# At5g18460 – At5g18460, Arabidopsis thaliana [AT5G18460]

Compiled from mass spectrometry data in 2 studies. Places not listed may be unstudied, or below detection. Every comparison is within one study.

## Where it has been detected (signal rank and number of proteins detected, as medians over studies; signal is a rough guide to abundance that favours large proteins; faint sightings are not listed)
* leaf	#2600 of 4300 (1 study)

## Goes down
* Cvi-0 vs Col-0, imbibed seeds, monosomal fraction — seeds of Arabidopsis thaliana accession Cvi-0 vs seeds of Arabidopsis thaliana accession Col-0 — 4× (n=3)
* Cvi-0 vs Col-0, imbibed seeds, polysomal fraction — seeds of Arabidopsis thaliana accession Cvi-0 vs seeds of Arabidopsis thaliana accession Col-0 — 7.6× (n=3)